SM 32:1;O3

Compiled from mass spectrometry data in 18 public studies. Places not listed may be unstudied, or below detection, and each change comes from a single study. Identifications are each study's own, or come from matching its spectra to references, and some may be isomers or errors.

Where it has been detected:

• blood serum (Homo sapiens) | 3 studies
• blood serum (Bos taurus) | 1 study
• induced pluripotent stem cells (Homo sapiens) | 1 study
• pluripotent stem cells (Homo sapiens) | 1 study
• definitive endoderm (Homo sapiens) | 1 study
• anterior foregut endoderm (Homo sapiens) | 1 study
• lung progenitor cells (Homo sapiens) | 1 study
• aortic valve (Homo sapiens) | 1 study
• MIA PaCa-2 cells (Homo sapiens) | 1 study
• blood (Homo sapiens) | 1 study
• ear skin (Mus musculus) | 1 study
• blood serum (Mus musculus) | 1 study
• skeletal muscle (Mus musculus) | 1 study
• liver (Mus musculus) | 1 study
• heart (Mus musculus) | 1 study
• blood plasma (Mus musculus) | 1 study
• lung (Mus musculus) | 1 study
• bone marrow-derived macrophages (Mus musculus) | 1 study
• blood serum (Oncorhynchus mykiss) | 1 study
• blood serum (Rattus norvegicus) | 1 study

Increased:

• fibrotic vs mildly diseased section — tricuspid aortic valve tissue from female patients with fibro-calcific aortic valve disease — 3.9-fold (n=6)
• calcific vs mildly diseased section — tricuspid aortic valve tissue from female patients with fibro-calcific aortic valve disease — 6-fold (n=6)
• calcific vs mildly diseased section — tricuspid aortic valve tissue from male patients with fibro-calcific aortic valve disease — 2.5-fold (n=8)
• calcific vs mildly diseased section — bicuspid aortic valve tissue from female patients with fibro-calcific aortic valve disease — 4.4-fold (n=4)
• calcific vs mildly diseased section — bicuspid aortic valve tissue from male patients with fibro-calcific aortic valve disease — 2.7-fold (n=4)
• lauric acid-rich diet vs normal chow, both with vehicle — plasma of female mice with experimental autoimmune encephalomyelitis — 2.4-fold (n=9)

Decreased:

• LPS plus IFNγ vs untreated — bone marrow-derived macrophages from mice — 1.5-fold (n=4)